== Proteins in honeybee (Apis mellifera) venom from an inland valley site in central Chile [1-191 of 383] ==

Honeybee venom was harvested by electrical stimulation from colonies in a semi-arid inland valley of the Valparaíso Region, Chile, at roughly 200 m altitude, and pooled across four colonies. Bee venom consists mainly of the peptide melittin and phospholipase A2, together with hyaluronidase, proteases, phosphatases and allergenic proteins. The pooled venom was digested with trypsin and analysed by mass spectrometry.

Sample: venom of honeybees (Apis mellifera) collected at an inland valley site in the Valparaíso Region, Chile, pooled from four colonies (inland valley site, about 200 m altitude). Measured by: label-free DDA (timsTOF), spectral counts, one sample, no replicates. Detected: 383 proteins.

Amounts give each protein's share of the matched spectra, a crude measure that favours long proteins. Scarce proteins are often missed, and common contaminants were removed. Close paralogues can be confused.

{"gene": "P00630", "description": "Phospholipase A2", "abundance (%)": 11}
{"gene": "Q08169", "description": "Hyaluronidase", "abundance (%)": 5.9}
{"gene": "MELT", "description": "Melittin", "abundance (%)": 4.8}
{"gene": "LOC410337", "description": "Venom dipeptidyl peptidase 4 isoform X1", "abundance (%)": 3.2}
{"gene": "Q5BLY5", "description": "Venom acid phosphatase Acph-1", "abundance (%)": 3}
{"gene": "B2D0J5", "description": "Venom carboxylesterase-6", "abundance (%)": 3}
{"gene": 408808, "description": "Prosaposin isoform X1", "abundance (%)": 2.8}
{"gene": "Mrjp9", "description": "Major royal jelly protein 9", "abundance (%)": 2.4}
{"gene": "Ppib", "description": "Peptidyl-prolyl cis-trans isomerase", "abundance (%)": 2.3}
{"gene": 408666, "description": "Uncharacterized protein LOC408666", "abundance (%)": 2}
{"gene": "Mrjp8", "description": "Major royal jelly protein 8", "abundance (%)": 1.9}
{"gene": 408851, "description": "Cysteine proteinase CG12163 isoform X2", "abundance (%)": 1.9}
{"gene": "LOC408961", "description": "Apolipophorins", "abundance (%)": 1.5}
{"gene": "LOC408600", "description": "Nucleobindin-2", "abundance (%)": 1.5}
{"gene": "P83563", "description": "Allergen Api m 6.03 / Api m 6.04", "abundance (%)": 1.4}
{"gene": 551205, "description": "Glucosidase II subunit alpha", "abundance (%)": 1.3}
{"gene": "LOC503505", "description": "Icarapin-like isoform X1", "abundance (%)": 1.2}
{"gene": "Hsc70-3", "description": "Heat shock protein cognate 3 precursor", "abundance (%)": 1.1}
{"gene": 724341, "description": "Endoplasmic reticulum resident protein 29", "abundance (%)": 0.92}
{"gene": "LOC412898", "description": "peptidylglycine monooxygenase", "abundance (%)": 0.91}
{"gene": "Mrjp1", "description": "Major royal jelly protein 1", "abundance (%)": 0.86}
{"gene": "LOC100576383", "description": "alpha-1,2-Mannosidase", "abundance (%)": 0.83}
{"gene": 410451, "description": "Carboxypeptidase", "abundance (%)": 0.78}
{"gene": "LOC724816", "description": "Carboxypeptidase D", "abundance (%)": 0.73}
{"gene": 725215, "description": "Venom acid phosphatase Acph-1", "abundance (%)": 0.72}
{"gene": "Q8MQS8", "description": "Venom serine protease 34", "abundance (%)": 0.71}
{"gene": "LOC551763", "description": "Hypoxia up-regulated protein 1", "abundance (%)": 0.68}
{"gene": "LOC409468", "description": "A disintegrin and metalloproteinase with thrombospondin motifs 8 isoform X1", "abundance (%)": 0.67}
{"gene": "Tsf1", "description": "Transferrin", "abundance (%)": 0.65}
{"gene": "LOC551435", "description": "Protein disulfide-isomerase", "abundance (%)": 0.64}
{"gene": "LOC113218576", "description": "lysozyme", "abundance (%)": 0.6}
{"gene": "Vg", "description": "Vitellogenin", "abundance (%)": 0.6}
{"gene": "LOC724436", "description": "phospholipase A2", "abundance (%)": 0.58}
{"gene": "LOC552223", "description": "DnaJ homolog shv", "abundance (%)": 0.57}
{"gene": 100576444, "description": "Chymotrypsin inhibitor", "abundance (%)": 0.53}
{"gene": "LOC410975", "description": "Uncharacterized protein LOC410975 isoform X1", "abundance (%)": 0.52}
{"gene": 409165, "description": "Calreticulin", "abundance (%)": 0.51}
{"gene": "LOC725756", "description": "Beta-galactosidase", "abundance (%)": 0.51}
{"gene": "LOC408874", "description": "chitinase", "abundance (%)": 0.5}
{"gene": "LOC409143", "description": "Venom serine protease 34 isoform X1", "abundance (%)": 0.5}
{"gene": "LOC409474", "description": "Laminin subunit gamma-1", "abundance (%)": 0.49}
{"gene": 412150, "description": "Heat shock protein 83", "abundance (%)": 0.49}
{"gene": 552191, "description": "Endoplasmic reticulum resident protein 44 isoform X2", "abundance (%)": 0.48}
{"gene": 550671, "description": "CLIP domain-containing serine protease", "abundance (%)": 0.46}
{"gene": 413256, "description": "Uncharacterized protein LOC413256", "abundance (%)": 0.44}
{"gene": "LOC409911", "description": "Protein disulfide-isomerase", "abundance (%)": 0.41}
{"gene": 408327, "description": "Uncharacterized protein LOC408327", "abundance (%)": 0.41}
{"gene": "LOC411006", "description": "Endoplasmic reticulum lectin 1", "abundance (%)": 0.4}
{"gene": 551273, "description": "Lysosomal Pro-X carboxypeptidase", "abundance (%)": 0.39}
{"gene": "LOC413324", "description": "Chitinase-like protein Idgf4 isoform X2", "abundance (%)": 0.38}
{"gene": 100578168, "description": "Fucosyltransferase", "abundance (%)": 0.38}
{"gene": "LOC724703", "description": "Modular serine protease", "abundance (%)": 0.38}
{"gene": "LOC725038", "description": "NPC intracellular cholesterol transporter 2 homolog a", "abundance (%)": 0.38}
{"gene": "LOC100578909", "description": "Procollagen-lysine,2-oxoglutarate 5-dioxygenase 3 isoform X1", "abundance (%)": 0.38}
{"gene": 411647, "description": "Calumenin", "abundance (%)": 0.35}
{"gene": "Mrjp2", "description": "Major royal jelly protein 2", "abundance (%)": 0.35}
{"gene": "LOC100578030", "description": "Antichymotrypsin-2 isoform X1", "abundance (%)": 0.34}
{"gene": "LOC551664", "description": "Palmitoyl-protein thioesterase 1", "abundance (%)": 0.34}
{"gene": 726269, "description": "Glutathione peroxidase", "abundance (%)": 0.34}
{"gene": "LOC551651", "description": "Ferritin", "abundance (%)": 0.33}
{"gene": "LOC102656570", "description": "Glucose dehydrogenase", "abundance (%)": 0.33}
{"gene": "Obp14", "description": "Odorant binding protein 14 precursor", "abundance (%)": 0.33}
{"gene": "LOC102655788", "description": "Uncharacterized protein LOC102655788", "abundance (%)": 0.33}
{"gene": "Mrjp3", "description": "Major royal jelly protein 3", "abundance (%)": 0.33}
{"gene": "P56587", "description": "Tertiapin", "abundance (%)": 0.33}
{"gene": 552756, "description": "Cathepsin L1", "abundance (%)": 0.31}
{"gene": "LOC552836", "description": "Uncharacterized protein LOC552836", "abundance (%)": 0.31}
{"gene": "I1VC85", "description": "Secapin-2", "abundance (%)": 0.3}
{"gene": "LOC724644", "description": "Uncharacterized protein LOC724644", "abundance (%)": 0.3}
{"gene": "LOC412838", "description": "Alpha-mannosidase", "abundance (%)": 0.3}
{"gene": "LOC409517", "description": "Digestive cysteine proteinase 1", "abundance (%)": 0.3}
{"gene": 409341, "description": "Lysosomal aspartic protease", "abundance (%)": 0.29}
{"gene": "LOC412198", "description": "UDP-glucose:glycoprotein glucosyltransferase isoform X1", "abundance (%)": 0.28}
{"gene": "LOC551913", "description": "Protein CREG1", "abundance (%)": 0.26}
{"gene": 409708, "description": "Glucosylceramidase", "abundance (%)": 0.24}
{"gene": 727510, "description": "Lactosylceramide 4-alpha-galactosyltransferase isoform X2", "abundance (%)": 0.24}
{"gene": "P01499", "description": "Mast cell degranulating peptide", "abundance (%)": 0.24}
{"gene": "LOC410801", "description": "Cathepsin L1", "abundance (%)": 0.24}
{"gene": 100577847, "description": "Uncharacterized protein LOC100577847 isoform X1", "abundance (%)": 0.24}
{"gene": "C1q-VP", "description": "C1q-like venom protein", "abundance (%)": 0.23}
{"gene": "LOC551170", "description": "Uncharacterized protein LOC551170 isoform X3", "abundance (%)": 0.23}
{"gene": "LOC410733", "description": "Glucose dehydrogenase", "abundance (%)": 0.23}
{"gene": "LOC102656186", "description": "Trypsin-5 isoform X1", "abundance (%)": 0.23}
{"gene": "LOC410362", "description": "MOXD1 homolog 2", "abundance (%)": 0.23}
{"gene": 410663, "description": "Selenoprotein F", "abundance (%)": 0.22}
{"gene": 409790, "description": "Multiple coagulation factor deficiency protein 2 homolog", "abundance (%)": 0.22}
{"gene": "LOC410734", "description": "Glucose dehydrogenase", "abundance (%)": 0.22}
{"gene": "LOC410035", "description": "Dorsal-ventral patterning protein Sog isoform X2", "abundance (%)": 0.22}
{"gene": 552747, "description": "Glucosidase 2 subunit beta", "abundance (%)": 0.22}
{"gene": 551922, "description": "NPC intracellular cholesterol transporter 2 homolog a", "abundance (%)": 0.21}
{"gene": 410539, "description": "Protein 5NUC", "abundance (%)": 0.2}
{"gene": 107965279, "description": "phospholipase A1", "abundance (%)": 0.2}
{"gene": "LOC551373", "description": "Ectonucleoside triphosphate diphosphohydrolase 5 isoform X1", "abundance (%)": 0.19}
{"gene": "LOC409091", "description": "Neurotrimin", "abundance (%)": 0.19}
{"gene": "Mrjp5", "description": "Major royal jelly protein 5", "abundance (%)": 0.18}
{"gene": 550798, "description": "Protein ERGIC-53", "abundance (%)": 0.18}
{"gene": "LOC552683", "description": "Chitinase domain-containing protein 1", "abundance (%)": 0.18}
{"gene": "LOC408618", "description": "Furin-like protease 2 isoform X1", "abundance (%)": 0.18}
{"gene": 552086, "description": "Aldose 1-epimerase", "abundance (%)": 0.18}
{"gene": "Q17058", "description": "Alpha-glucosidase", "abundance (%)": 0.18}
{"gene": "H9KQJ7", "description": "Omega-conotoxin-like protein 1", "abundance (%)": 0.18}
{"gene": "LOC726320", "description": "Serine protease inhibitor 27A isoform X1", "abundance (%)": 0.18}
{"gene": "Cpap3-b", "description": "Cuticular protein analogous to peritrophins 3-B precursor", "abundance (%)": 0.18}
{"gene": "LOC100577054", "description": "Uncharacterized protein LOC100577054 isoform X1", "abundance (%)": 0.17}
{"gene": 409999, "description": "Lipase", "abundance (%)": 0.17}
{"gene": "LOC552228", "description": "Renin receptor isoform X2", "abundance (%)": 0.17}
{"gene": "LOC724811", "description": "kynurenine--oxoglutarate transaminase", "abundance (%)": 0.16}
{"gene": "LOC413274", "description": "guanylate cyclase", "abundance (%)": 0.16}
{"gene": "LOC726444", "description": "Ectonucleoside triphosphate diphosphohydrolase 5", "abundance (%)": 0.16}
{"gene": "Rpn1", "description": "Dolichyl-diphosphooligosaccharide--protein glycosyltransferase subunit 1", "abundance (%)": 0.16}
{"gene": 406122, "description": "Actin related protein 1", "abundance (%)": 0.16}
{"gene": 413977, "description": "Calsyntenin-1", "abundance (%)": 0.15}
{"gene": 408474, "description": "Apyrase isoform X1", "abundance (%)": 0.15}
{"gene": "LOC551807", "description": "Neurexin-4 isoform X4", "abundance (%)": 0.15}
{"gene": "LOC412045", "description": "Dolichyl-diphosphooligosaccharide--protein glycosyltransferase subunit 2", "abundance (%)": 0.15}
{"gene": "LOC413441", "description": "DnaJ homolog subfamily C member 3", "abundance (%)": 0.15}
{"gene": "LOC412513", "description": "Uncharacterized protein LOC412513", "abundance (%)": 0.15}
{"gene": "LOC550884", "description": "N-sulphoglucosamine sulphohydrolase", "abundance (%)": 0.15}
{"gene": 551684, "description": "Ferritin", "abundance (%)": 0.15}
{"gene": "LOC100578744", "description": "Apolipoprotein D", "abundance (%)": 0.15}
{"gene": 544670, "description": "Elongation factor 1-alpha", "abundance (%)": 0.15}
{"gene": 107965322, "description": "Gamma-interferon-inducible lysosomal thiol reductase", "abundance (%)": 0.14}
{"gene": "LOC409663", "description": "lysozyme", "abundance (%)": 0.14}
{"gene": 406146, "description": "Hyaluronidase", "abundance (%)": 0.14}
{"gene": "LOC725960", "description": "Neurofilament heavy polypeptide", "abundance (%)": 0.13}
{"gene": "LOC725122", "description": "Uncharacterized protein LOC725122 isoform X2", "abundance (%)": 0.13}
{"gene": "A4", "description": "Apolipophorin-III-like protein precursor", "abundance (%)": 0.13}
{"gene": "LOC409814", "description": "Beta-glucuronidase", "abundance (%)": 0.13}
{"gene": "Obp21", "description": "Odorant binding protein 21 precursor", "abundance (%)": 0.13}
{"gene": "LOC725041", "description": "Leucine-rich repeat-containing protein 15", "abundance (%)": 0.12}
{"gene": 409398, "description": "Superoxide dismutase", "abundance (%)": 0.12}
{"gene": 551617, "description": "Uncharacterized protein LOC551617", "abundance (%)": 0.12}
{"gene": "LOC725048", "description": "Nodal modulator 3 isoform X2", "abundance (%)": 0.12}
{"gene": "LOC726252", "description": "Titin isoform X3", "abundance (%)": 0.11}
{"gene": "LOC725661", "description": "Uncharacterized protein LOC725661", "abundance (%)": 0.11}
{"gene": "LOC410986", "description": "Tolloid-like protein 1 isoform X5", "abundance (%)": 0.11}
{"gene": 102654353, "description": "Fucosyltransferase", "abundance (%)": 0.11}
{"gene": 410234, "description": "UDP-glucuronate decarboxylase", "abundance (%)": 0.11}
{"gene": "PPO", "description": "Phenoloxidase subunit A3", "abundance (%)": 0.11}
{"gene": "C0HLU0", "description": "Secapin-1", "abundance (%)": 0.11}
{"gene": "LOC725788", "description": "Plexin domain-containing protein 2 isoform X1", "abundance (%)": 0.11}
{"gene": "LOC412273", "description": "Probable chitinase 10 isoform X2", "abundance (%)": 0.11}
{"gene": "LOC411748", "description": "protein kinase C-binding protein NELL1", "abundance (%)": 0.1}
{"gene": "LOC725273", "description": "Uncharacterized protein LOC725273 isoform X1", "abundance (%)": 0.1}
{"gene": "LOC107965485", "description": "Uncharacterized protein LOC107965485", "abundance (%)": 0.1}
{"gene": "LOC113219268", "description": "Uncharacterized protein LOC113219268 isoform X1", "abundance (%)": 0.099}
{"gene": 413429, "description": "Purple acid phosphatase", "abundance (%)": 0.099}
{"gene": "Hsc70-4", "description": "Heat shock protein cognate 4", "abundance (%)": 0.095}
{"gene": "LOC725169", "description": "Succinate--CoA ligase", "abundance (%)": 0.095}
{"gene": 406154, "description": "Profilin", "abundance (%)": 0.095}
{"gene": 552382, "description": "Alpha-mannosidase", "abundance (%)": 0.095}
{"gene": "Obp4", "description": "Odorant binding protein 4 precursor", "abundance (%)": 0.095}
{"gene": "Q5BLY4", "description": "Icarapin-like", "abundance (%)": 0.095}
{"gene": "LOC552678", "description": "Enolase", "abundance (%)": 0.092}
{"gene": 725718, "description": "Cofilin/actin-depolymerizing factor homolog", "abundance (%)": 0.092}
{"gene": "LOC726101", "description": "Uncharacterized protein LOC726101", "abundance (%)": 0.092}
{"gene": "LOC411889", "description": "Serine protease K12H4.7", "abundance (%)": 0.088}
{"gene": "LOC727193", "description": "phospholipase A1", "abundance (%)": 0.088}
{"gene": "LOC413627", "description": "Regucalcin", "abundance (%)": 0.088}
{"gene": "CUTA", "description": "Protein CutA homolog isoform X1", "abundance (%)": 0.085}
{"gene": 552091, "description": "Group XV phospholipase A2 isoform X1", "abundance (%)": 0.085}
{"gene": 409890, "description": "Peptidyl-prolyl cis-trans isomerase", "abundance (%)": 0.085}
{"gene": "LOC406081", "description": "Glucose oxidase", "abundance (%)": 0.085}
{"gene": "LOC409368", "description": "interferon-related developmental regulator 1-like", "abundance (%)": 0.082}
{"gene": "Tpi", "description": "Triosephosphate isomerase", "abundance (%)": 0.082}
{"gene": 727309, "description": "Glutaredoxin-C4 isoform X2", "abundance (%)": 0.082}
{"gene": 552398, "description": "Hexosyltransferase", "abundance (%)": 0.082}
{"gene": "P56682", "description": "Chymotrypsin inhibitor", "abundance (%)": 0.082}
{"gene": 727472, "description": "Peptidoglycan-recognition protein", "abundance (%)": 0.078}
{"gene": 551044, "description": "Glucose dehydrogenase", "abundance (%)": 0.078}
{"gene": 551603, "description": "Ras-related protein Rab-11A", "abundance (%)": 0.078}
{"gene": 412394, "description": "alpha-L-fucosidase", "abundance (%)": 0.075}
{"gene": 725931, "description": "Multiple inositol polyphosphate phosphatase 1", "abundance (%)": 0.075}
{"gene": 408516, "description": "Protein D2 isoform X3", "abundance (%)": 0.075}
{"gene": 100577408, "description": "Leukocyte elastase inhibitor", "abundance (%)": 0.075}
{"gene": "LOC409365", "description": "Lysosomal alpha-glucosidase", "abundance (%)": 0.075}
{"gene": "Obp13", "description": "OBP13", "abundance (%)": 0.075}
{"gene": 409004, "description": "Ras-related protein Rab6 isoform X1", "abundance (%)": 0.075}
{"gene": "Mrjp6", "description": "Major royal jelly protein 6", "abundance (%)": 0.071}
{"gene": "Hex70a", "description": "Hexamerin 70a", "abundance (%)": 0.071}
{"gene": 551859, "description": "Calmodulin", "abundance (%)": 0.071}
{"gene": "Mrjp7", "description": "Major royal jelly protein 7", "abundance (%)": 0.071}
{"gene": 408621, "description": "ER membrane protein complex subunit 7", "abundance (%)": 0.071}
{"gene": 552600, "description": "GILT-like protein 1", "abundance (%)": 0.071}
{"gene": 408987, "description": "Sortilin-related receptor", "abundance (%)": 0.068}
{"gene": "LOC408937", "description": "SPARC", "abundance (%)": 0.068}
{"gene": "PGAM2", "description": "Phosphoglycerate mutase", "abundance (%)": 0.068}
{"gene": 494523, "description": "Glutathione peroxidase", "abundance (%)": 0.068}
{"gene": 727146, "description": "Sphingomyelin phosphodiesterase", "abundance (%)": 0.065}
{"gene": 100577527, "description": "Uncharacterized protein LOC100577527", "abundance (%)": 0.065}
{"gene": "LOC551882", "description": "Protein dj-1beta", "abundance (%)": 0.065}

Phospholipase A2 tops the list, ahead of hyaluronidase, melittin and enzymes such as venom dipeptidyl peptidase 4, acid phosphatase Acph-1 and carboxylesterase-6. Several major royal jelly proteins and endoplasmic reticulum folding chaperones, including Hsc70-3 and protein disulfide-isomerase, are also detected; royal jelly proteins are made in the head glands, so they may come from other secretions. Melittin is a very short peptide and is likely underrepresented when quantified by spectral counts.